## S-Ribosylhomocysteine

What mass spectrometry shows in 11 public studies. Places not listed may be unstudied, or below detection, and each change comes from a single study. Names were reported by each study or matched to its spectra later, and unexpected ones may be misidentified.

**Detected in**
  infected red blood cells (Plasmodium falciparum with Homo sapiens) | 2 studies
  liver (Rattus norvegicus) | 2 studies
  cultured cells (Saccharomyces cerevisiae) | 2 studies
  fruit (Eriobotrya japonica) | 1 study
  blood platelets (Homo sapiens) | 1 study
  MIA PaCa-2 cells (Homo sapiens) | 1 study

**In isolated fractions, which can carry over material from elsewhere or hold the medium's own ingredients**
  cardiac fibroblasts, culture medium (Homo sapiens) | 1 study
  culture medium (Mus musculus) | 1 study

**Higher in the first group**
  adaptation to 25 uM cystine for 4 weeks vs control — human MiaPaCa-2 pancreatic cancer cells — 2.1-fold (n=3)

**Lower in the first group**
  white-fleshed vs orange-fleshed cultivars — fruit flesh of loquat cultivars — 3.7-fold (n=7)
  MMV1578884 (10x IC50, 2.5 h) vs no drug — purified 3D7 Plasmodium falciparum-infected human red blood cells — 2.1-fold (n=3)
  AZD0156 (10x IC50, 2.5 h) vs no drug — magnetically purified Plasmodium falciparum 3D7-infected red blood cells — 1.6-fold (n=3)
  atovaquone (10x IC50, 2.5 h) vs no drug — magnetically purified Plasmodium falciparum 3D7-infected red blood cells — 2.3-fold (n=3)